**TRMT61A, tRNA (adenine(58)-N(1))-methyltransferase catalytic subunit TRMT61A, Bos taurus**

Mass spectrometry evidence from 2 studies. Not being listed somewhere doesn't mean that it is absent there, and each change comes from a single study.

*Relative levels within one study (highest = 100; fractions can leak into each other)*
• endometrium decellularized extracellular matrix 100, oviduct decellularized extracellular matrix 64, ovarian cortex decellularized extracellular matrix 43, ovarian medulla decellularized extracellular matrix 40

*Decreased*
• conventional differentiation medium vs undifferentiated myoblasts in myoblast medium — primary bovine myoblast lines derived from skeletal muscle and expanded in culture — 2× (n=2)

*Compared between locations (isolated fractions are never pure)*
• endometrium vs oviduct — Bos taurus decellularized extracellular matrix — 1.6× higher (n=10)